Nucleoporin SEH1 (Seh1l) in Mus musculus [Q8R2U0]

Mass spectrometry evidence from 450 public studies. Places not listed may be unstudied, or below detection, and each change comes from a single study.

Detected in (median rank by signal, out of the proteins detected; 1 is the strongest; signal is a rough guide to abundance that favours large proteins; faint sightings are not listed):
• N9 microglia [no. 660 of 6300 (1 study)]
• retinal progenitor cells [no. 820 of 4700 (1 study)]
• NSC-34 cells [no. 940 of 6300 (1 study)]
• cortical astrocytes [no. 1000 of 6500 (1 study)]
• forebrain excitatory neurons [no. 880 of 4700 (1 study)]
• hematopoietic progenitor cells [no. 1200 of 6600 (1 study)]
• anterior presomitic mesoderm [no. 1400 of 7500 (1 study)]
• γδT17 cells [no. 1200 of 6100 (1 study)]
• somites [no. 1400 of 7500 (1 study)]
• T cells [no. 1300 of 6100 (3 studies, 1200 to 1900)]
• blood progenitor cells [no. 1600 of 8300 (1 study)]
• posterior presomitic mesoderm [no. 1500 of 7400 (1 study)]
• kidney medullary cells [no. 1200 of 4200 (1 study)]
• preCFU-E bone marrow progenitors [no. 1200 of 4400 (1 study)]
• gastruloids [no. 1300 of 5000 (1 study)]
• CD4+ T cells [no. 1500 of 6600 (8 studies, middle half 1200 to 1800)]
• mIMCD-3 cells [no. 1300 of 5100 (2 studies, 1300 to 1400)]
• lymph node T cells [no. 1600 of 7000 (1 study)]
• MH22a cells [no. 1500 of 6300 (1 study)]
• T-cell blasts [no. 1200 of 4100 (1 study)]
• lineage-negative bone marrow cells [no. 1200 of 4000 (1 study)]
• B16-F10 cells [no. 1700 of 7400 (1 study)]
• spinal cord stem cell cultures [no. 1400 of 4900 (1 study)]
• cancer-associated fibroblasts [no. 1500 of 5500 (1 study)]
• GT1-7 cells [no. 1300 of 4200 (1 study)]
• intestinal epithelial cells [no. 1700 of 7300 (1 study)]
• preMegE bone marrow progenitors [no. 1300 of 4200 (1 study)]
• hepatoma cells [no. 1900 of 8600 (1 study)]
• B cells [no. 1600 of 6000 (3 studies, 700 to 1700)]
• spleen B cells [no. 1600 of 5900 (2 studies, 1400 to 1900)]
• activated B cells [no. 1900 of 7800 (2 studies, 1500 to 2300)]
• ML-1 cells [no. 1800 of 7000 (1 study)]
• head [no. 1700 of 5800 (1 study)]
• thymus [no. 2000 of 7800 (3 studies, 1800 to 3100)]
• small cell lung cancer cells [no. 1700 of 5700 (1 study)]
• embryonic stem cells [no. 1600 of 4900 (26 studies, middle half 1200 to 2000)]
• pre-B cells [no. 1200 of 3000 (2 studies, 1200 to 1300)]
• lung adenocarcinoma cells [no. 1700 of 5500 (1 study)]
• neural progenitor cells [no. 1600 of 4600 (2 studies, 1300 to 1800)]
• naive CD8+ T cells [no. 1600 of 4700 (2 studies, 1200 to 2000)]
• IMG microglial cells [no. 2000 of 7700 (2 studies, 1300 to 2700)]
• Pfa1 cells [no. 1500 of 4100 (1 study)]
• Hepa 1-6 cells [no. 1800 of 6100 (2 studies)]
• mini-oocytes [no. 1800 of 6000 (1 study)]
• LLC cells [no. 1700 of 5500 (1 study)]
• fibroblasts [no. 1900 of 6400 (2 studies, 1500 to 2300)]
• pluripotent stem cells [no. 2000 of 7000 (1 study)]
• blood myeloid cells [no. 1800 of 6000 (1 study)]
• muscle satellite cells [no. 1200 of 2700 (1 study)]
• CD8+ T cells [no. 2000 of 6600 (13 studies, middle half 1400 to 2100)]
• spleen T cells [no. 1400 of 3300 (1 study)]
• primary myoblasts [no. 1700 of 5000 (2 studies, 1500 to 2000)]
• cytotoxic T cells [no. 2000 of 6600 (5 studies, 1900 to 2700)]
• nucleus pulposus [no. 1600 of 4300 (1 study)]
• Hoxb8-FL cells [no. 1300 of 2600 (1 study)]
• Ba/F3 cells [no. 1800 of 4900 (3 studies, 1500 to 2300)]
• neural stem cells [no. 1600 of 4000 (3 studies, 1300 to 2200)]
• spermatogonia [no. 2000 of 5900 (2 studies, 1700 to 2200)]
• B16 cells [no. 1900 of 5600 (1 study)]
• embryo [no. 2000 of 5700 (1 study)]
• MutuDC cells [no. 2100 of 6400 (1 study)]
• marginal zone B cells [no. 1800 of 4900 (1 study)]
• splenic marginal zone B cells [no. 1800 of 4900 (1 study)]
• bone marrow inflammatory monocytes [no. 2100 of 6700 (1 study)]
• naive CD4+ T cells [no. 1600 of 3800 (3 studies, 1100 to 2100)]
• activated CD4+ T cells [no. 1800 of 4600 (2 studies, 1700 to 1800)]
• spleen [no. 2300 of 7500 (9 studies, middle half 2200 to 3000)]
• cerebral microvessels [no. 1300 of 2300 (1 study)]
• Y1 cells [no. 1600 of 3400 (1 study)]
• spermatocytes [no. 2300 of 7000 (1 study)]
• microglia [no. 2200 of 6000 (9 studies, middle half 2000 to 3300)]
• ovary [no. 2300 of 6900 (2 studies, 2000 to 2700)]
• hepatocytes [no. 2300 of 6600 (3 studies, 1300 to 3200)]
• AML cells [no. 2100 of 5600 (1 study)]
• pancreatic cancer organoids [no. 2000 of 5100 (1 study)]
• lung neutrophils [no. 1800 of 4200 (1 study)]
• bone marrow-derived macrophages [no. 2300 of 6300 (6 studies, 1700 to 4400)]
• bone marrow pro/pre-B cells [no. 1900 of 4200 (1 study)]
• Paneth cells (Mus musculus with Salmonella enterica) [no. 1900 of 4600 (1 study)]
• BV-2 cells [no. 2300 of 6200 (3 studies, 840 to 2800)]
• osteoclasts [no. 1700 of 3400 (1 study)]
• Hoxb8 progenitor cells [no. 2000 of 4800 (1 study)]
• bone marrow monocytes [no. 1900 of 4100 (1 study)]
• pancreas [no. 2500 of 7400 (2 studies, 2300 to 2700)]
• natural killer cells [no. 2000 of 4600 (2 studies, 1800 to 2100)]
• Pfa1 embryonic fibroblasts [no. 1500 of 2800 (1 study)]
• J774A.1 cells [no. 2300 of 5900 (1 study)]
• embryo head [no. 2500 of 7400 (1 study)]
• embryonic fibroblasts [no. 2300 of 5900 (22 studies, middle half 1600 to 2900)]
• colon epithelial cells [no. 2000 of 4700 (5 studies, 1400 to 2400)]
• MEF cells [no. 2100 of 5100 (1 study)]
• podocytes [no. 2200 of 5500 (2 studies, 1900 to 2400)]
• cortical thymic epithelial cells [no. 1600 of 2900 (1 study)]
• skin fibroblasts [no. 2200 of 5400 (1 study)]
• MIN6 cells [no. 2200 of 5600 (2 studies, 1300 to 3100)]
• cardiac outflow tract [no. 2300 of 6200 (1 study)]
• glomeruli [no. 2900 of 9700 (1 study)]
• CLU177 cells [no. 1900 of 4100 (1 study)]
• cortical neurons (Mus musculus with West Nile virus) [no. 2100 of 4800 (1 study)]
• NIH-3T3 cells [no. 2000 of 4600 (6 studies, 1400 to 2600)]
• Th17 cells [no. 2100 of 4600 (2 studies, 1300 to 2800)]
• activated T cells [no. 1500 of 2300 (1 study)]
• lung tumor-derived cells [no. 1400 of 2000 (1 study)]
• thoracic aorta [no. 2700 of 7900 (1 study)]
• gastric epithelial cells [no. 2000 of 4400 (1 study)]
• striatum [no. 2600 of 7200 (4 studies, 2300 to 5000)]
• subcutaneous adipose tissue [no. 2900 of 8700 (1 study)]
• Paneth cells [no. 2100 of 4600 (1 study)]
• immortalized bone marrow-derived macrophages [no. 2200 of 5100 (3 studies, 1300 to 3000)]
• dentate gyrus granule cell layer [no. 1900 of 3700 (1 study)]
• neuroblastoma tumor [no. 2900 of 8200 (2 studies, 2400 to 3400)]
• Th2 cells [no. 2700 of 7200 (2 studies, 2100 to 3300)]
• visceral adipose tissue [no. 3000 of 8700 (1 study)]
• AML12 cells [no. 2400 of 5800 (2 studies, 2100 to 2800)]
• astrocytes [no. 2700 of 6800 (2 studies, 1000 to 4300)]
• epididymal white adipose tissue [no. 2400 of 5500 (4 studies, 2300 to 4100)]
• large intestine [no. 2800 of 7300 (1 study)]
• colon [no. 2900 of 8200 (4 studies, 2700 to 4600)]
• bone marrow-derived dendritic cells [no. 1900 of 3200 (1 study)]
• mammary tumor cells [no. 1700 of 2700 (1 study)]
• lymph node fibroblastic reticular cells [no. 1700 of 2800 (1 study)]
• pericytes [no. 2300 of 5000 (1 study)]
• spinal cord macrophages [no. 3000 of 8400 (1 study)]
• full-grown oocytes [no. 2200 of 4200 (1 study)]
• cortical GFP-negative cells [no. 2100 of 3900 (2 studies, 1700 to 2500)]
• colon epithelium (Mus musculus with Citrobacter rodentium) [no. 2700 of 6300 (1 study)]
• pancreatic islets [no. 3100 of 8400 (3 studies, 2900 to 4200)]
• gonadal adipose tissue [no. 2700 of 6400 (1 study)]
• splenic red pulp macrophages [no. 2700 of 6400 (1 study)]
• RAW264.7 cells [no. 2500 of 5300 (3 studies, 2100 to 2800)]
• brain endothelial cells [no. 2200 of 4300 (3 studies, 1700 to 2400)]
• morula [no. 2200 of 4300 (2 studies, 1700 to 2700)]
• pancreatic epithelial cells [no. 2500 of 5400 (1 study)]
• Hoxb8-derived neutrophils [no. 2100 of 3900 (1 study)]
• NCU10K cells [no. 2100 of 3600 (1 study)]
• hippocampal CA pyramidal cell layer [no. 2100 of 3800 (1 study)]
• bone marrow neutrophils [no. 2200 of 4100 (2 studies, 2000 to 2500)]
• bone marrow [no. 2700 of 6200 (3 studies, 1700 to 4200)]
• small intestine epithelium [no. 2300 of 4200 (2 studies, 2000 to 2500)]
• oocytes and preimplantation embryos [no. 1800 of 2600 (1 study)]
• neocortex [no. 2500 of 5100 (1 study)]
• prefrontal cortex [no. 2800 of 6200 (3 studies, 2600 to 3600)]
• Neuro-2a cells [no. 3000 of 7200 (2 studies, 2300 to 3700)]
• spinal cord neural stem cells [no. 2600 of 5400 (1 study)]
• sperm [no. 2400 of 4700 (2 studies, 1800 to 3100)]
• testis [no. 3000 of 7200 (5 studies, 2100 to 3600)]
• midbrain [no. 2500 of 5100 (1 study)]
• reprogrammed hepatocytes [no. 2200 of 3800 (1 study)]
• BMA3.1A7 cells [no. 2700 of 5500 (1 study)]
• dorsal root ganglion [no. 3400 of 8800 (2 studies, 3100 to 3600)]
• brown adipose tissue [no. 2800 of 6000 (5 studies, 2600 to 4200)]
• 3T3-L1 adipocytes [no. 2000 of 3000 (1 study)]
• cerebral cortex [no. 3000 of 6900 (6 studies, 2700 to 3900)]
• E0771 cells [no. 2800 of 6000 (1 study)]
• primary neurons [no. 3500 of 9200 (1 study)]
• iKras PDAC cells [no. 2600 of 5100 (1 study)]
• cerebellum [no. 3000 of 6600 (5 studies, 2600 to 4100)]
• kidney [no. 2800 of 5900 (15 studies, middle half 2500 to 3300)]
• paw skin [no. 3100 of 6900 (2 studies, 2900 to 3200)]
• intestinal organoids [no. 2700 of 5300 (2 studies, 2000 to 3400)]
• liver sinusoidal endothelial cells [no. 3000 of 6500 (1 study)]
• pancreatic cancer cells [no. 3100 of 7100 (1 study)]
• hippocampus [no. 2800 of 5500 (18 studies, middle half 2600 to 3500)]
• dentate gyrus [no. 2600 of 4700 (1 study)]
• muscle stem cells [no. 2900 of 5900 (2 studies, 2800 to 2900)]
• embryonic cerebral cortex [no. 2900 of 6200 (2 studies, 2500 to 3400)]
• jejunum [no. 3100 of 6700 (2 studies, 2400 to 3800)]
• lung fibroblasts [no. 3200 of 7100 (1 study)]
• forebrain [no. 3300 of 7600 (1 study)]
• round spermatids [no. 3000 of 6100 (2 studies)]
• cultured hippocampal neurons [no. 2600 of 4400 (1 study)]
• brain [no. 3000 of 6100 (23 studies, middle half 2600 to 3700)]
• cultured microglia [no. 3200 of 7000 (1 study)]
• tenocytes [no. 3000 of 6200 (1 study)]
• lung [no. 3100 of 6500 (12 studies, middle half 2400 to 3800)]
• lens [no. 2200 of 3200 (1 study)]
• lung tumor [no. 2700 of 5000 (2 studies, 2300 to 3200)]
• calvarial osteoblasts [no. 2700 of 4800 (1 study)]
• cortical neurons [no. 3000 of 5800 (6 studies, 2100 to 3700)]
• inhibitory forebrain neurons [no. 2400 of 3800 (1 study)]
• peritoneal macrophages [no. 3200 of 6800 (1 study)]
• cardiomyocytes [no. 3000 of 5800 (2 studies, 2800 to 3200)]
• stomach [no. 3500 of 7700 (3 studies, 3200 to 3700)]
• liver endothelial cells [no. 2500 of 4100 (1 study)]
• diaphragm [no. 3100 of 6100 (1 study)]
• bEnd.3 cells [no. 2900 of 5300 (2 studies, 2700 to 3100)]
• activated splenocytes [no. 2800 of 5000 (1 study)]
• thalamus [no. 3700 of 8800 (1 study)]
• preosteoclasts [no. 3000 of 5600 (1 study)]
• CGR8 cells [no. 3200 of 6000 (1 study)]
• neural retina [no. 3200 of 6200 (2 studies, 3200 to 3300)]
• late 2-cell embryo [no. 3000 of 5200 (2 studies)]
• retina [no. 3100 of 5400 (6 studies, 2900 to 4400)]
• skeletal muscle [no. 3400 of 6500 (3 studies, 2500 to 4000)]
• liver [no. 3300 of 6000 (36 studies, middle half 2600 to 3600)]
• subcutaneous white adipose tissue [no. 3500 of 7100 (2 studies, 2900 to 4200)]
• intestine [no. 3700 of 7600 (3 studies, 2500 to 5100)]
• cortico-hippocampal neurons [no. 2700 of 4000 (1 study)]
• heart [no. 3000 of 4900 (10 studies, middle half 2800 to 3500)]
• LM3 cells [no. 3300 of 5800 (1 study)]
• glomerular endothelial cells [no. 2800 of 4000 (1 study)]
• glomerulus [no. 3500 of 6200 (4 studies, 2200 to 4000)]
• cortex [no. 2900 of 4200 (1 study)]
• late 1-cell embryo [no. 3200 of 5200 (2 studies, 2900 to 3600)]
• macrophages [no. 3300 of 5500 (2 studies, 2900 to 3800)]
• colon (Mus musculus with Citrobacter rodentium) [no. 3100 of 4700 (1 study)]
• C2C12 cells [no. 3500 of 6100 (2 studies, 2600 to 4500)]
• heart left ventricle [no. 3200 of 5100 (2 studies, 3100 to 3400)]
• kidney tubules [no. 3500 of 6100 (2 studies, 3400 to 3700)]
• forearm bone [no. 3600 of 6400 (1 study)]
• pelvis [no. 3600 of 6100 (1 study)]
• MII oocytes [no. 3400 of 5200 (2 studies, 3200 to 3600)]
• adipose tissue [no. 3800 of 6500 (1 study)]
• hippocampal neurons [no. 4000 of 7300 (2 studies, 3800 to 4200)]
• ileum [no. 3700 of 6100 (1 study)]
• sciatic nerve [no. 3900 of 6700 (4 studies, 2100 to 4200)]
• femur [no. 3800 of 6200 (1 study)]
• distal colon [no. 3700 of 6000 (1 study)]
• small intestine [no. 4200 of 6900 (1 study)]
• proximal colon [no. 4000 of 5900 (1 study)]
• gonadal white adipocytes [no. 5200 of 7600 (1 study)]
• kidney glomerulus [no. 6100 of 8800 (1 study)]

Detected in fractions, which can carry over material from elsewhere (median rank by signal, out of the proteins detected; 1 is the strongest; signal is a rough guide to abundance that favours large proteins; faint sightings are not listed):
• RAW264.7 cells, phagosomes [no. 210 of 2800 (1 study)]
• brain, pericentric heterochromatin [no. 310 of 2800 (1 study)]
• liver, pericentric heterochromatin [no. 350 of 2100 (1 study)]
• brain endothelial cells, extracellular vesicles [no. 550 of 4900 (1 study)]
• embryonic stem cells, nuclear extract [no. 520 of 3800 (1 study)]
• liver, nucleus [no. 480 of 2800 (1 study)]
• brain, nucleus [no. 580 of 3100 (1 study)]
• leptotene/zygotene spermatocytes, chromatin [no. 440 of 1700 (1 study)]
• forebrain excitatory neurons, nucleus [no. 520 of 2100 (1 study)]
• pluripotent stem cells, chromatin [no. 960 of 5600 (1 study)]
• embryonic stem cells, nucleus [no. 1100 of 6700 (1 study)]
• C2C12 cells, nucleus [no. 1000 of 5800 (1 study)]
• embryonic stem cells, chromatin [no. 930 of 4200 (3 studies, 350 to 1700)]
• hepatic stellate cells, membranes [no. 970 of 3900 (1 study)]
• mesothelial cells, membranes [no. 1600 of 6000 (1 study)]
• small intestinal epithelial cells, membranes [no. 1800 of 6400 (1 study)]
• bone marrow, membranes [no. 2300 of 8900 (1 study)]
• brain microvessels, microvascular fragments [no. 2500 of 9100 (1 study)]

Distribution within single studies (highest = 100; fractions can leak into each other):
• dorsal spinal cord 100, paw skin 70, dorsal root ganglion 54, sciatic nerve 44
• fractions of neural stem cells: nucleus 100, whole 45, cytosol 43

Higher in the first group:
• mTOR inhibitor (5 days) vs normal E4.5 [single pre-implantation mouse embryos]: 2.1x (n=4)
• unilateral ureteral obstruction vs sham operation [kidney of adult mice]: 1.6x (n=5)
• IgE, IL-4 and IL-33 vs untreated [cultured primary mouse mast cells]: 1.6x (n=4)
• 4F mini-oocytes (day 21) vs in vivo fully grown oocytes [oocyte-like cells (mini-oocytes) induced in culture from mouse embryonic stem cells vs fully grown oocytes collected from ovaries of mice]: 1.8x (n=3)
• 8F mini-oocytes (day 21) vs in vivo fully grown oocytes [oocyte-like cells (mini-oocytes) induced in culture from mouse embryonic stem cells vs fully grown oocytes collected from ovaries of mice]: 2.2x (n=3)
• 24 h 2D culture of primary hepatocytes vs whole liver [primary hepatocytes isolated from liver of adult male C57BL/6NTac mice and 2D-cultured vs liver of adult male C57BL/6NTac mice]: 2.2x (n=8)
• Ube2h conditional knockout (Vav1-Cre) vs wild type [sorted blood reticulocytes of mice]: 1.4x (n=3)
• Maea conditional knockout (Vav1-Cre) vs wild type [sorted blood reticulocytes of mice]: 1.6x (n=2)
• zygotene vs leptotene spermatocytes [sorted male germ cells from mouse testis]: 1.6x (n=3)

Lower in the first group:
• Pam3CSK4 priming then transfected Kdo2-lipid A vs untreated [immortalized bone-marrow-derived macrophages from mice]: 1.8x (n=3)
• valinomycin with oleic acid vs valinomycin alone [mouse NIH-3T3 fibroblasts]: quantified only in Valinomycin (n=3)
• postnatal day 5 vs day 2 [oocytes isolated from mouse ovaries]: 1.8x (n=6)
• postnatal day 15 vs day 10 [oocytes isolated from mouse ovaries]: 1.7x (n=6)
• early diplotene vs late pachytene spermatocytes [sorted male germ cells from mouse testis]: 1.5x (n=3)

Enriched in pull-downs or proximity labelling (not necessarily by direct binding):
• poly-dG pull-down vs poly-dA pull-down [biotin-poly-dG (15-mer) pull-downs from brain lysate of 16-week-old C57BL/6J mice vs biotin-poly-dA (15-mer) pull-downs from brain lysate of 16-week-old C57BL/6J mice]: quantified only in poly-dG (n=2)
• TMEM192-3xHA anti-HA LysoIP vs untagged background, cells expressing human APOE3 [anti-HA lysosome immunoprecipitates from mouse Neuro-2a neuroblastoma cells]: 20x (n=3)

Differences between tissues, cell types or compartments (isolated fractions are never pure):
• MoVes vs large EVs [extracellular vesicles from mouse 4T1 breast cancer cells]: 3.7x lower (n=3)
• brain capillary fraction vs whole brain lysate [Mus musculus]: 1.7x higher (n=4)
• dorsal spinal cord vs dorsal root ganglia [Mus musculus]: 1.9x higher (n=6)
• kidney vs liver, ZT7 [Mus musculus nuclear extract]: 2x lower (n=3)
• lung vs liver, ZT7 [Mus musculus nuclear extract]: 1.8x lower (n=3)
• nucleus vs whole cell input [mouse neural stem cells]: 2.2x higher (n=4)
• nucleus vs cytosol [mouse neural stem cells]: 2.3x higher (n=4)
• TIS vs parental cell lysate [Mus musculus T-cell blasts]: 6.1x lower (n=3)
• thymus vs spleen [Mus musculus]: 1.8x higher (n=3)

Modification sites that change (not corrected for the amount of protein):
• S260 phosphorylation (Q8R2U0): dexamethasone vs untreated, both insulin-stimulated [mouse 3T3-L1 adipocytes differentiated in culture]: 3.4x lower (n=4)
• S260 phosphorylation (Q8R2U0): dexamethasone vs untreated, both unstimulated [mouse 3T3-L1 adipocytes differentiated in culture]: 3.2x lower (n=4)